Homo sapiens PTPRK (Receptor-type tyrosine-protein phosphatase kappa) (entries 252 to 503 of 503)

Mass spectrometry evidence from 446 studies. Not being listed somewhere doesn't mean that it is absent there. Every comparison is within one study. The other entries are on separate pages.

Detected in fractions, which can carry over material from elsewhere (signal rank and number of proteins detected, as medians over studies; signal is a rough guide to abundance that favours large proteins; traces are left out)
• N/TERT keratinocytes, cell surface  rank 46 of 2800 (1 study)
• LS1034 cells, culture medium  rank 130 of 5700 (1 study)
• HaCaT cells, cell surface  rank 63 of 1100 (1 study)
• MDA-MB-468 cells, culture medium  rank 100 of 2400 (1 study)
• BxPC-3 cells, culture medium  rank 100 of 2600 (1 study)
• COLO 205 cells, culture medium  rank 110 of 2200 (1 study)
• fibroblasts, culture medium  rank 83 of 1300 (1 study)
• keratinocytes, culture medium  rank 100 of 1400 (2 studies, 95 to 100)
• PC-9 cells, culture medium  rank 28 of 110 (1 study)
• HT-29 cells, culture medium  rank 130 of 2200 (1 study)
• 1411H cells, culture medium  rank 94 of 990 (1 study)
• HF-TERT fibroblasts, cell surface (Homo sapiens with human cytomegalovirus)  rank 140 of 1700 (1 study)
• PANC-1 cells, cell surface  rank 130 of 1400 (1 study)
• pancreatic stellate cells, cell surface  rank 140 of 1800 (1 study)
• HFFF-TERT fibroblasts, cell surface  rank 160 of 1900 (2 studies)
• AsPC-1 cells, culture medium  rank 160 of 1300 (1 study)
• HBEC3-KT cells, culture medium  rank 96 of 460 (1 study)
• pancreatic cancer cell lines, cell surface  rank 270 of 3600 (1 study)
• H1975 cells, culture medium  rank 120 of 640 (1 study)
• HBEC34-KT cells, culture medium  rank 180 of 1400 (1 study)
• colorectal cancer organoids, culture medium  rank 310 of 3700 (1 study)
• Caco-2 cells, culture medium  rank 240 of 2200 (1 study)
• HNSCC cell lines, culture medium  rank 290 of 3000 (1 study)
• mesenchymal stromal cells, extracellular vesicles  rank 250 of 2200 (1 study)
• PANC-1 cells, culture medium  rank 220 of 1600 (3 studies, 26 to 320)
• N/TERT keratinocytes, culture medium  rank 150 of 740 (1 study)
• MHCC97L cells, culture medium  rank 180 of 1100 (1 study)
• LoVo cells, culture medium  rank 260 of 2100 (1 study)
• COLO 205 cells, extracellular vesicles  rank 270 of 2100 (1 study)
• HT-29 cells, extracellular vesicles  rank 280 of 2300 (1 study)
• THP-1 cells, cell surface  rank 140 of 540 (1 study)
• HEK293T cells, culture medium  rank 240 of 1600 (1 study)
• OVCAR-8 cells, cell surface  rank 230 of 1300 (1 study)
• iPSC-derived cardiomyocytes, culture medium  rank 250 of 1500 (1 study)
• bone marrow mesenchymal stromal cells, culture medium  rank 280 of 1900 (1 study)
• endometrial stromal cells, culture medium  rank 160 of 620 (1 study)
• stem cells from human exfoliated deciduous teeth, culture medium  rank 310 of 2100 (1 study)
• breast cancer cell lines, culture medium  rank 260 of 1500 (1 study)
• blood, depleted of abundant proteins  rank 230 of 1100 (1 study)
• cardiac progenitor cells, extracellular vesicles  rank 240 of 1100 (2 studies, 97 to 380)
• RS4;11 cells, cell surface  rank 350 of 2400 (1 study)
• myotubes, culture medium  rank 380 of 2500 (1 study)
• SUIT-2 cells, culture medium  rank 330 of 1900 (1 study)
• MIA PaCa-2 cells, culture medium  rank 260 of 1100 (1 study)
• WI-26 fibroblasts, culture medium  rank 350 of 2000 (1 study)
• HCC4006 cells, culture medium  rank 230 of 850 (1 study)
• HEK293 cells, culture medium  rank 350 of 1900 (2 studies, 190 to 510)
• PC-3 cells, extracellular vesicles  rank 260 of 1000 (1 study)
• H3255 cells, culture medium  rank 240 of 840 (1 study)
• SEM cells, cell surface  rank 410 of 2400 (1 study)
• HaCaT cells, culture medium  rank 280 of 1100 (1 study)
• dental pulp stem cells, culture medium  rank 410 of 2300 (1 study)
• SW1573 cells, culture medium  rank 280 of 970 (1 study)
• LoVo cells, extracellular vesicles  rank 400 of 2000 (1 study)
• A549 cells, early endosomes (Homo sapiens with Influenza A virus)  rank 790 of 7400 (1 study)
• bronchial epithelial cells, mucus  rank 580 of 4000 (1 study)
• nasal epithelial cells, mucus  rank 590 of 4000 (1 study)
• HPDE cells, culture medium  rank 420 of 2000 (1 study)
• A431 cells, culture medium  rank 320 of 1100 (1 study)
• ARPE-19 cells, early endosomes  rank 490 of 2600 (1 study)
• plasma cells, cell surface  rank 590 of 3500 (1 study)
• myoblasts, membranes  rank 540 of 3000 (1 study)
• HCT116 cells, culture medium  rank 490 of 2400 (2 studies, 480 to 500)
• MDA-MB-231 cells, culture medium  rank 540 of 2700 (3 studies, 500 to 860)
• PANC-1 cells, extracellular vesicles  rank 530 of 2500 (1 study)
• MRC-5 cells, membranes  rank 550 of 2800 (1 study)
• KM12L4a cells, culture medium  rank 560 of 2700 (1 study)
• adipocytes, culture medium  rank 460 of 1600 (1 study)
• angular gyrus, sarkosyl-insoluble fraction  rank 1000 of 7500 (1 study)
• pancreatic ductal adenocarcinoma cells, secretome  rank 680 of 3100 (1 study)
• T128 cells, cell surface  rank 650 of 2800 (1 study)
• trophectoderm stem cells, extracellular vesicles  rank 600 of 2300 (1 study)
• HEK293T cells, extracellular vesicles  rank 740 of 3400 (2 studies, 730 to 740)
• RKO cells, culture medium  rank 620 of 2200 (1 study)
• glioblastoma cells, culture medium  rank 650 of 2400 (1 study)
• Jurkat cells, extracellular vesicles  rank 900 of 4100 (2 studies, 900 to 910)
• SH-SY5Y cells, cell surface  rank 690 of 2300 (1 study)
• A549 cells, late endosomes (Homo sapiens with Influenza A virus)  rank 1200 of 7200 (1 study)
• Caco-2 cells, membranes  rank 750 of 2600 (1 study)
• LAPC-4 cells, extracellular vesicles  rank 1200 of 5600 (1 study)
• SW480 cells, culture medium  rank 1200 of 5100 (1 study)
• ASC52telo cells, extracellular vesicles  rank 1000 of 3700 (1 study)
• NLF cells, plasma membrane  rank 1300 of 4300 (1 study)

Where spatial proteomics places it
• plasma membrane  Flp-In 293 cells, MRC-5 cells, HFFF2 cells, fibroblasts, U2OS cells, liver, HEK293 cells, SGBS preadipocytes, THP-1 cells, CFBE41o- cells, A549 cells

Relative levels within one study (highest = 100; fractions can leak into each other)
• autonomic ganglia cancer cell lines 100, bone cancer cell lines 59, esophagus cancer cell lines 57, upper aerodigestive tract cancer cell lines 55, down to haematopoietic and lymphoid cancer cell lines 9
• BT-549 cells 100, HCC70 cells 75, MCF7 cells 71, HCC1187 cells 69, down to LCC2 cells 41
• HCC1599 cells 100, BT-549 cells 84, HCC2157 cells 66, MDA-MB-468 cells 63, down to HCC1937 cells 45
• foreskin fibroblasts 100, induced pluripotent stem cells 57, embryoid bodies 38
• HT-29 cells 100, induced pluripotent stem cells 35, RKO cells 15
• REH cells cell surface 100, SEM cells cell surface 2, RS4;11 cells cell surface 1, EBV B lymphoblastoid cells cell surface 1, down to BEL-1 cells cell surface 1
• SU.86.86 cells 100, KYSE-270 cells 31, COR-L24 cells 16, TT cells 1
• NUGC cells 100
• CAL-33 cells 100, SK-N-AS cells 79, Jurkat cells 41, HEK293T cells 23
• RPE1 cells 100, U2OS cells 52, HCT116 cells 44, HEK293T cells 32
• SNU-387 cells 100, Huh7 cells 38, HepG2 cells 31, Hep3B cells 24, down to HuH-6 cells 2
• MCF7 cells 100, Jurkat cells 52, A431 cells 49, NCI-H1975 cells 48, down to NCI-H2030 cells 10
• SW1990 cells 100, HPAC cells 83, AsPC-1 cells 55, Panc 10.05 cells 25, down to MIA PaCa-2 cells 7
• GAMG cells 100, Jurkat cells 56, HepG2 cells 30, A549 cells 22, down to LNCaP cells 1
• SNU-387 cells 100, Huh7 cells 39, HepG2 cells 32, Hep3B cells 24, down to PH5CM-LTb1 cells 1
• NCI-H1975 cells culture medium 100, NCI-H1437 cells culture medium 92, NCI-H23 cells culture medium 12
• fractions of HEK293T cells: SEC61b-positive ER membrane vesicles 100, microsomes 22, whole 5

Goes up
• vemurafenib (24 h) vs untreated — human A375 melanoma cells — 1.7-fold (n=3)
• BT-549 triple-negative breast cancer cells vs non-tumorigenic MCF-10A cells — human BT-549 breast cancer cells vs human MCF-10A breast epithelial cells — 7.9-fold (n=9)
• 1% O2 vs 20% O2 for 7 days — primary human coronary artery endothelial cells cultured for 7 days — 2.6-fold (n=5)
• doxycycline-induced anti-PRSS35 shRNA vs anti-PRSS35 shRNA without doxycycline (DMSO) — extracellular matrix purified from cultured human dermal fibroblasts with inducible shRNA, treated with sorbitol — 1.9-fold (n=3)
• Q-VD-OPh vs DMSO vehicle — normal human epidermal keratinocytes cultured from neonatal foreskin — 4.3-fold (n=3)
• TGFB1 (10 ng/mL, 48 h) vs untreated — human HCCLM3 hepatocellular carcinoma cells — 1.9-fold (n=3)
• chronic heat stress 39 °C for 4 days vs 37 °C, wild type — human HEK293T cells — 1.7-fold (n=3)
• LYSET knockout vs wild type — lysosomes purified from human HEK293T cells — 3.9-fold (n=3)
• MG132 (from 2 h after infection) vs no MG132, in vaccinia virus infection at 12 h — human HFFF-TERT fibroblasts — 1.5-fold (n=3)
• RSL3 vs vehicle (DMSO) — human HT-1080 fibrosarcoma cells — 1.5-fold (n=3)
• 50 µM mitragynine (24 h) vs DMSO vehicle — human HT-29 colorectal adenocarcinoma cells — 1.6-fold (n=5)
• DMAG-17 (3 days) vs untreated — proliferative early-passage human IMR90 lung fibroblasts — 1.7-fold (n=3)
• induced hepatocytes vs iPSCs, both control — induced hepatocytes differentiated from human iPSCs in culture vs human induced pluripotent stem cells — 1.7-fold (n=5)
• day 60 vs day 5 of maturation, cTnC D65A mutant — human iPSC-derived cardiomyocytes — 6.3-fold (n=3)
• day 7 of differentiation vs day 0 iPSCs — human Ff-I01 iPSCs differentiated into hepatocyte-like cells in 2D culture — 1.3-fold (n=3)
• day 11 of differentiation vs day 0 iPSCs — human Ff-I01 iPSCs differentiated into hepatocyte-like cells in 2D culture — 1.7-fold (n=3)
• day 13 of differentiation vs day 0 iPSCs — human Ff-I01 iPSCs differentiated into hepatocyte-like cells in 2D culture — 2.6-fold (n=3)
• day 17 of differentiation vs day 0 iPSCs — human Ff-I01 iPSCs differentiated into hepatocyte-like cells in 2D culture — 3-fold (n=2)
• day 21 of differentiation vs day 0 iPSCs — human Ff-I01 iPSCs differentiated into hepatocyte-like cells in 2D culture — 1.4-fold (n=3)
• chronic BRAF-inhibitor resistant vs parental, both DMSO-treated — human K029A melanoma cells — 2.7-fold (n=3)
• TGF-β1 (48 h) vs untreated — culture medium of human kidney PDGFRβ+ mesenchymal cells — 1.5-fold (n=3)
• TGF-β1 (72 h) vs untreated — culture medium of human kidney PDGFRβ+ mesenchymal cells — 1.6-fold (n=3)
• TGF-β1 (96 h) vs untreated — culture medium of human kidney PDGFRβ+ mesenchymal cells — 1.3-fold (n=3)
• TGFb vs serum-free medium alone — human LX2 hepatic stellate cells — 1.5-fold (n=3)
• FGF2 (24 h) vs control — human MCF-7 breast cancer cells — 2.7-fold (n=3)
• FGF4 (24 h) vs control — human MCF-7 breast cancer cells — 2.3-fold (n=3)
• palbociclib (7 days) vs DMSO, in serum-containing medium — human MDA-MB-231 breast cancer cells — 1.7-fold (n=2)
• radioresistant OE33R vs parental radiosensitive OE33P — human OE33 oesophageal adenocarcinoma cells — 1.8-fold (n=4)
• RMC-7977 (168 h) vs DMSO — human PANC-1 pancreatic cancer cells — 1.7-fold (n=3)
• IL-1β priming vs unprimed — conditioned medium of placenta-derived mesenchymal stromal cells from human donors — 1.6-fold (n=3)
• day 18 vs day 0 of neuronal induction, 3D culture — human ReNcell neural stem cells differentiated into neurons — 1.3-fold (n=2)
• 3D culture vs 2D culture — human SK-HEP-1 hepatocellular carcinoma cells — 1.9-fold (n=4)
• acidic pH 6.4 vs pH 7.4, both in hypoxia — human SW1222 colorectal cancer cells — 1.7-fold (n=3)
• recipients 4 weeks after transplantation vs donors before transplantation — urine of people in living kidney transplantation — 3.2-fold (n=23)

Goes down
• 22Rv1 prostate cancer cells vs benign RWPE-1 cells, both in MEM — human 22Rv1 prostate cancer cells vs human RWPE-1 benign prostate epithelial cells — 7.2-fold (n=3)
• influenza A virus infection (18 h) vs mock — human A549 cells — 1.9-fold (n=3)
• adrenocortical tumour vs normal adrenal tissue — adrenal gland tissue from children — 1.6-fold (n=32)
• prototypic OROV BeAn infection vs mock — brain organoids derived from human induced pluripotent stem cells — 2.2-fold (n=3)
• embryoid bodies vs iPSCs — embryoid bodies differentiated from human hi12 iPSCs vs human hi12 induced pluripotent stem cells — 1.5-fold (n=3)
• STIL vs FOXJ1-negative epithelium — laser-microdissected epithelial cells from human fallopian tube lesions and high-grade serous carcinoma — 1.9-fold (n=8)
• invasive carcinoma vs FOXJ1-negative epithelium — laser-microdissected epithelial cells from human fallopian tube lesions and high-grade serous carcinoma — 4.4-fold (n=6)
• BRG1 knockout after 8 months vs early time point — human HCT116 colorectal cancer cells — 1.7-fold (n=2)
• AAV5 triple transfection (72 h) vs mock transfection — human FreeStyle 293-F (HEK293) suspension cells — 2.1-fold (n=3)
• hypoxia (1% O2, 1 week) vs normoxia (21% O2) — human HEK293 wild-type cells — 1.8-fold (n=3)
• MG132 vs DMSO in complete medium — human HEK293T cells — 3.4-fold (n=4)
• MLN4924 vs DMSO in complete medium — human HEK293T cells — 2.6-fold (n=4)
• MG132 vs DMSO in cysteine-free medium — human HEK293T cells — 2.9-fold (n=4)
• HCMV infection (72 h) vs mock, in ZAP knockout cells — human HFF-1 foreskin fibroblasts — 1.8-fold (n=4)
• vaccinia virus 8 h vs 18 h mock — human HFFF-TERT fibroblasts — 1.4-fold (n=3)
• vaccinia virus infection (18 h) vs mock — human HFFF-TERT fibroblasts, cell-surface glycoprotein enrichment — 2.1-fold (n=2)
• MERS-CoV infection (24 h) vs mock — human Huh7 hepatoma cells — 1.5-fold (n=3)
• 5 uM alpha-amanitin (24 h) vs DMSO control — secretome (conditioned medium) of human Huh-7 cells — 1.6-fold (n=2)
• Zika virus infection vs mock, in empty-vector control cells — human Huh7.5 hepatoma cells transduced with lentivirus — 2.4-fold (n=4)
• dengue virus 2 infection vs mock, in empty-vector control cells — human Huh7.5 hepatoma cells transduced with lentivirus — 1.7-fold (n=5)
• Ngn2-induced neurons (18 days) vs hiPSCs — human hiPSC-derived Ngn2-induced neurons vs human hiPSCs — 3.5-fold (n=2)
• day 1 vs day 0 of neuronal differentiation — H9 human embryonic stem cells differentiating into induced neurons by NGN2 induction — 1.3-fold (n=2)
• day 6 vs day 0 of neuronal differentiation — H9 human embryonic stem cells differentiating into induced neurons by NGN2 induction — 2-fold (n=2)
• day 8 vs day 0 of neuronal differentiation — H9 human embryonic stem cells differentiating into induced neurons by NGN2 induction — 3.2-fold (n=2)
• day 10 vs day 0 of neuronal differentiation — H9 human embryonic stem cells differentiating into induced neurons by NGN2 induction — 3.8-fold (n=2)
• day 12 vs day 0 of neuronal differentiation — H9 human embryonic stem cells differentiating into induced neurons by NGN2 induction — 4-fold (n=2)
• day 7 of neuronal induction vs undifferentiated iPSCs — human iPSC-derived cells carrying doxycycline-inducible NGN2, cultured feeder-free — 12-fold (n=3)
• day 14 of neuronal induction vs undifferentiated iPSCs — human iPSC-derived cells carrying doxycycline-inducible NGN2, cultured feeder-free — 6.9-fold (n=3)
• iPSC 201B7 vs parental dermal fibroblasts — human induced pluripotent stem cells 201B7 vs human dermal fibroblasts HDF1388 in culture — 1.7-fold (n=3)
• Crohn's disease vs healthy control — intestinal biopsies (ileum or colon) from newly diagnosed, treatment-naive patients and healthy controls — 2.1-fold (n=67)
• day 7 of neuronal differentiation vs undifferentiated iPSCs — human KOLF2.1J iPSCs differentiated into neurons in culture — 3.5-fold (n=5)
• day 10 of neuronal differentiation vs undifferentiated iPSCs — human KOLF2.1J iPSCs differentiated into neurons in culture — 3.2-fold (n=5)
• day 14 of neuronal differentiation vs undifferentiated iPSCs — human KOLF2.1J iPSCs differentiated into neurons in culture — 3.2-fold (n=5)
• day 21 of neuronal differentiation vs undifferentiated iPSCs — human KOLF2.1J iPSCs differentiated into neurons in culture — 2-fold (n=5)
• day 28 of neuronal differentiation vs undifferentiated iPSCs — human KOLF2.1J iPSCs differentiated into neurons in culture — 1.5-fold (n=5)
• day 5 vs day 3 of doxycycline-induced NGN3 differentiation — human NGN3-inducible iPSC-derived neurons (NGN3m line) differentiated in culture — quantified only in Day 3 (n=3)
• day 4 of differentiation vs day 0 iPSCs — human Ff-I01 iPSCs differentiated into hepatocyte-like cells in 2D culture — 1.8-fold (n=2)
• activation for 18 h vs unstimulated — human Jurkat T cells — 1.5-fold (n=3)
• differentiation day 2 (48 h) vs proliferating myoblasts (day -1) — immortalized human KM155C25 skeletal muscle satellite cells — 1.3-fold (n=3)
• differentiation day 3 (72 h) vs proliferating myoblasts (day -1) — immortalized human KM155C25 skeletal muscle satellite cells — 1.5-fold (n=3)
• differentiation day 4 (96 h) vs proliferating myoblasts (day -1) — immortalized human KM155C25 skeletal muscle satellite cells — 1.4-fold (n=3)
• hepatocellular carcinoma vs intrahepatic cholangiocarcinoma on normal liver — fresh-frozen tumour tissue from patients with liver or bile duct cancers — 5.4-fold (n=6)
• compound T (48 h) vs DMSO — human LNCaP cells — 3.9-fold (n=3)
• large cell carcinoma vs adenocarcinoma — early-stage non-small cell lung cancer tumours — 1.3-fold (n=22)
• large cell neuroendocrine carcinoma vs adenocarcinoma — early-stage non-small cell lung cancer tumours — 1.3-fold (n=10)
• STARD7 shRNA knockdown vs control shRNA — human MCF7 breast cancer cells — 1.5-fold (n=3)
• tamoxifen-resistant (TAMR) vs parental, both serum-starved and unstimulated — human MCF7 breast cancer cells — 2-fold (n=3)
• palbociclib (7 days) vs DMSO — serum-free culture medium of human MDA-MB-231 breast cancer cells — 1.5-fold (n=3)
• TR-57 (150 nM, 48 h) vs DMSO vehicle — human MDA-MB-231 triple-negative breast cancer cells — 1.7-fold (n=11)
• IGF1 supplementation vs none, day 3 of differentiation — primary human myotubes differentiated in culture from skeletal muscle myoblasts in serum-free medium — 2.3-fold (n=4)
• crenolanib vs PDGFB — conditioned medium of human pancreatic stellate cells — 1.7-fold (n=3)
• PC3 prostate cancer cells vs benign RWPE-1 cells, both in MEM — human PC3 prostate cancer cells vs human RWPE-1 benign prostate epithelial cells — 1.6-fold (n=3)
• β-boswellic acid (50 µM, 48 h) vs untreated — human PC-3 prostate cancer cells — 1.7-fold (n=3)
• diclofenac (6 h) vs untreated — primary human hepatocytes in culture — 2.1-fold (n=3)
• 12 h after enzymatic dissociation vs undissociated monolayer — human induced pluripotent stem cell-derived retinal pigment epithelium monolayers — 1.4-fold (n=3)
• KSFM vs MEM culture medium in RWPE-1 cells — human RWPE-1 benign prostate epithelial cells — 3.1-fold (n=3)
• 500 nM decitabine vs untreated — human SKOV3-IP1 ovarian cancer cells — 2.3-fold (n=3)
• temozolomide for 6 days vs untreated — human U251 glioblastoma cells under continuous temozolomide treatment — 1.9-fold (n=5)
• 32 °C vs 37 °C in non-silencing control cells — human U-2 OS osteosarcoma cells — quantified only in control 37 °C (n=4)

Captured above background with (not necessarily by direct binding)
• HA-calnexin pull-down vs HA tag alone, mock-infected — anti-HA pull-downs from human A549 cells constitutively expressing HA-tagged proteins — quantified only in CNX mock (n=4)
• furan-biotin BF with NBS oxidation vs DMSO only — avidin pull-downs from cultured human epithelial cells surface-labelled on ice — quantified only in BF + NBS (n=3)
• furan-biotin BF6 with NBS oxidation vs DMSO only — avidin pull-downs from cultured human epithelial cells surface-labelled on ice — quantified only in BF6 + NBS (n=3)
• SpCas9-Flag pull-down vs negative control pull-down — anti-FLAG pull-downs from human DU145 cells — quantified only in SpCas9-Flag (n=3)
• biotinylated glycoproteins vs non-biotinylated background, parental cells — culture medium of human 293T cells — quantified only in PAR secretome (n=4)
• biotinylated glycoproteins vs non-biotinylated background, TECPR2 mutant cells — culture medium of human 293T cells — 7.9-fold (n=4)
• biotinylated glycoproteins vs non-biotinylated background, parental cells — cell surface of human 293T cells — 75-fold (n=4)
• biotinylated glycoproteins vs non-biotinylated background, TECPR2 mutant cells — cell surface of human 293T cells — 57-fold (n=4)
• late endosome/lysosome APEX2 (LAMTOR1) vs cytosolic APEX2 (NES) — streptavidin pull-downs of APEX2-biotinylated proteins from human HEK293T cells — 2.2-fold (n=3)
• FLAG-USP19 pull-down vs FLAG-MXRA8 pull-down — anti-FLAG pull-downs from human HEK293T cells — 2.3-fold (n=4)
• ATG7(2) pull-down vs empty vector pull-down — anti-FLAG pull-downs from human Huh7 cells — quantified only in ATG7(2) bait (n=3)
• GFP-TSPN6 pull-down vs GFP alone — anti-GFP pull-downs from human MCF-7 cells overexpressing GFP-tagged proteins vs anti-GFP pull-downs from human MCF-7 cells overexpressing GFP — 23-fold (n=4)
• Flag-UBL3 pull-down vs Flag empty vector — anti-FLAG pull-downs from human MDA-MB-231 cells — quantified only in Flag-UBL3 (n=3)
• Flag-UBL3 pull-down vs Flag-UBL3 C113/114A mutant pull-down — anti-FLAG pull-downs from human MDA-MB-231 cells — quantified only in Flag-UBL3 (n=3)
• biotin-labelled surface pull-down vs no-biotin control — surface-biotinylated proteins from human NCH82 glioblastoma cells — quantified only in NCH82 biotin (n=3)
• basolateral biotinylated pull-down vs non-biotinylated background — NeutrAvidin pull-downs from polarized human T84 cell monolayers on transwell inserts — 32-fold (n=4)
• biotin-labelled surface pull-down vs no-biotin control — surface-biotinylated proteins from human U-87 MG glioblastoma cells — quantified only in U87 biotin (n=3)
• surface-biotinylated capture vs control capture, normoxia — streptavidin pull-downs from human U87MG glioma cells — 20-fold (n=3)
• surface-biotinylated capture vs control capture, hypoxia — streptavidin pull-downs from human U87MG glioma cells — 41-fold (n=3)
• endocytosed biotinylated capture vs control capture, normoxia — streptavidin pull-downs from human U87MG glioma cells — 25-fold (n=3)
• endocytosed biotinylated capture vs control capture, hypoxia — streptavidin pull-downs from human U87MG glioma cells — 80-fold (n=3)

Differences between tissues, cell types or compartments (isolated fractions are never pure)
• late vs early endosomes, infected without amphotericin B — Homo sapiens A549 cells — 1.6-fold lower (n=3)
• P1 subpopulation vs unfractionated bulk sEVs — Homo sapiens cardiac progenitor cells extracellular vesicles — 3.6-fold higher (n=4)
• P1 vs P2 subpopulation — small extracellular vesicles from human cardiac progenitor cell cultures, SEC-separated — 5.3-fold higher (n=4)
• isolated cerebral vessels vs bulk cortical tissue — cortical brain tissue of healthy adult humans — 2.3-fold higher (n=4)
• supermeres vs extracellular vesicle pellet, 2D culture — conditioned medium of human DiFi colorectal cancer cells — 2.5-fold higher (n=3)
• heavy EVs vs small EVs — conditioned medium of human DiFi colorectal cancer cells grown in a 3D hollow-fiber bioreactor — quantified only in Small EVs (n=4)
• non-vesicular fraction vs small EVs — conditioned medium of human DiFi colorectal cancer cells grown in a 3D hollow-fiber bioreactor — quantified only in Small EVs (n=4)
• fibroblasts vs iPSCs — Homo sapiens — 1.8-fold higher (n=3)
• HT-29 cells vs iPSCs — Homo sapiens — 2.9-fold higher (n=3)
• 30,000 g pellet vs 10,000 g pellet — extracellular vesicles from conditioned medium of human Jurkat cells — 1.7-fold higher (n=3)
• 100,000 g pellet vs 10,000 g pellet — extracellular vesicles from conditioned medium of human Jurkat cells — 3-fold higher (n=3)
• islets vs exocrine tissue, non-pregnant — Homo sapiens — 2.2-fold lower (n=6)
• RKO cells vs iPSCs — Homo sapiens — 2.3-fold lower (n=3)
• RS4;11 B-ALL cells vs EBV B lymphoblastoid cells — Homo sapiens cell surface — 9.8-fold higher (n=3)
• large extracellular vesicles vs cell lysate — human SW480 colorectal cancer cells — quantified only in SW480 lEV (n=3)
• small extracellular vesicles vs cell lysate — human SW620 colorectal cancer cells — quantified only in SW620 sEV (n=3)
• large extracellular vesicles vs cell lysate — human SW620 colorectal cancer cells — quantified only in SW620 lEV (n=3)
• fibroblast-like synoviocytes vs mesenchymal stromal cells — Homo sapiens — 4.6-fold lower (n=5)
• extracellular vesicles vs whole cell lysate — Homo sapiens trophectoderm stem cells — 49-fold higher (n=6)

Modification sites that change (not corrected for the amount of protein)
• S835 phosphorylation (Q15262): DYRK1A(WT)-SFB overexpression vs parental — human RPE-1 retinal pigment epithelial cells — 1.6-fold higher (n=4)
• S835 phosphorylation (Q15262): kinase-dead DYRK1A(K188R)-SFB vs wild-type DYRK1A-SFB overexpression — human RPE-1 retinal pigment epithelial cells — 2.2-fold lower (n=4)
• S856 phosphorylation (Q15262): hypoxia and glucose deprivation vs normoxia and glucose-replete — human 5637 bladder cancer cells — 5.4-fold higher (n=3)
• S856 phosphorylation (Q15262): 10% serum (10 min) vs untreated — human cardiac myocytes (HCM) in culture — 2.4-fold lower (n=4)
• S856 phosphorylation (Q15262): 10% serum (10 min) vs untreated — human HaCaT cells — 3.4-fold lower (n=4)
• S856 phosphorylation (Q15262): monkeypox virus infection (24 h) vs mock — human foreskin fibroblast HFF-1 cells — 2.7-fold lower (n=5)
• S856 phosphorylation (Q15262): 10% serum (10 min) vs untreated — human ML-1 cells — 4.3-fold lower (n=4)
• S856 phosphorylation (Q15262): DYRK1A(WT)-SFB overexpression vs parental — human RPE-1 retinal pigment epithelial cells — 1.5-fold higher (n=4)
• S856 phosphorylation (Q15262): kinase-dead DYRK1A(K188R)-SFB vs wild-type DYRK1A-SFB overexpression — human RPE-1 retinal pigment epithelial cells — 1.6-fold lower (n=4)
• S856 phosphorylation (Q15262): 2 µM rosiglitazone vs solvent control — differentiated human SGBS adipocytes at day 12 — 3.1-fold lower (n=4)
• S856 phosphorylation (Q15262): differentiated adipocytes (solvent) vs preadipocytes — differentiated human SGBS adipocytes at day 12 vs human SGBS preadipocytes — 3.3-fold higher (n=4)
• T860 phosphorylation (Q15262): hypoxia and glucose deprivation vs normoxia and glucose-replete — human 5637 bladder cancer cells — 1.8-fold higher (n=3)
• T860 phosphorylation (Q15262): 10% serum (10 min) vs untreated — human HaCaT cells — 1.7-fold higher (n=4)
• T860 phosphorylation (Q15262): Salmonella infection (30 min) vs uninfected — human HCT116 cells — 1.7-fold lower (n=3)
• T860 phosphorylation (Q15262): 10% serum (10 min) vs untreated — human ML-1 cells — 35-fold higher (n=4)
• T860 phosphorylation (Q15262): cisplatin for 24 h vs untreated, V5-CT45 cells — human OVCAR5 ovarian cancer cells — 2.6-fold higher (n=4)
• Y858 phosphorylation (Q15262): DYRK1A(WT)-SFB overexpression vs parental — human RPE-1 retinal pigment epithelial cells — 1.5-fold higher (n=4)
• Y858 phosphorylation (Q15262): kinase-dead DYRK1A(K188R)-SFB vs wild-type DYRK1A-SFB overexpression — human RPE-1 retinal pigment epithelial cells — 1.5-fold lower (n=4)